== Shoot metabolites of Arabidopsis thaliana accession Bur-0 under combined mild drought and nitrogen deficiency versus control ==

Bur-0 plants were grown in soil on an automated phenotyping platform. Control plants were well watered with a 5 mM nitrate nutrient solution, while stressed plants were held at reduced soil water content and received a smaller volume of 1.5 mM nitrate, so that their total nitrate supply was roughly a tenth of the control's. Shoots were harvested and a derivatized polar extract was analysed by gas chromatography–mass spectrometry with electron ionization.

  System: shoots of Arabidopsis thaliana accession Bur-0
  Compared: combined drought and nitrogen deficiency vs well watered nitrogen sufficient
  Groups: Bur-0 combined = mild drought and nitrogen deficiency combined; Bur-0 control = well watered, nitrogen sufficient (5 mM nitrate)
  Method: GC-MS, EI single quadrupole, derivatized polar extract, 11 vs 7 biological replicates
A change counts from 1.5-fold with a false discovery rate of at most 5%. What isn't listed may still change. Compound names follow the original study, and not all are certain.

Of 99 compounds tested, 23 were higher and 14 lower in “Bur-0 combined” than in “Bur-0 control”.

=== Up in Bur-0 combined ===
  Galactinol [8.8×, 11/11 agree]
  Raffinose [6.6×, 11/11 agree]
  myo-Inositol [2.9×, 11/11 agree]
  Fumaric acid [2.8×, 11/11 agree]
  Indole-3-acetonitrile [2.5×, 11/11 agree]
  Succinic acid [2.4×, 11/11 agree]
  Nicotinic acid [2.4×, 11/11 agree]
  Histidine [2×, 11/11 agree]
  alpha-Tocopherol [2×, 10/11 agree]
  Glucose [2×, 11/11 agree]
  Digalactosylglycerol [2×, 11/11 agree]
  Erythronic acid [1.9×, 11/11 agree]
  Fructose [1.9×, 11/11 agree]
  Inositol 1-phosphate [1.8×, 11/11 agree]
  Galactose [1.7×, 11/11 agree]
  Mannose [1.7×, 11/11 agree]
  scyllo-Inositol [1.7×, 11/11 agree]
  Pentonic acid [1.7×, 11/11 agree]
  Galactonic acid [1.6×, 11/11 agree]
  Gluconic acid [1.6×, 11/11 agree]
  Glyceric acid [1.6×, 11/11 agree]
  Trehalose [1.5×, 11/11 agree]
  Ribonic acid [1.5×, 11/11 agree]

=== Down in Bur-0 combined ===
  Glycine [5×, 11/11 agree]
  Arginine [3.7×, 11/11 agree]
  Homoserine [3.7×, 11/11 agree]
  Asparagine [3.5×, 11/11 agree]
  Ferulic acid [3.2×, 11/11 agree]
  Glutamine [3×, 11/11 agree]
  2-Isopropylmalic acid [2.8×, 11/11 agree]
  Phosphoric acid [2.5×, 11/11 agree]
  Caffeic acid [2.3×, 11/11 agree]
  Putrescine [2×, 11/11 agree]
  Alanine [1.9×, 11/11 agree]
  FA 18:3 [1.8×, 10/11 agree]
  Sulfite [1.8×, 11/11 agree]
  Threonine [1.7×, 10/11 agree]

Galactinol and raffinose rise most, together with myo-inositol, while glycine, arginine, homoserine, asparagine and glutamine fall, a pattern largely shared with nitrogen deficiency alone. Phosphoric acid is lower in the combined treatment.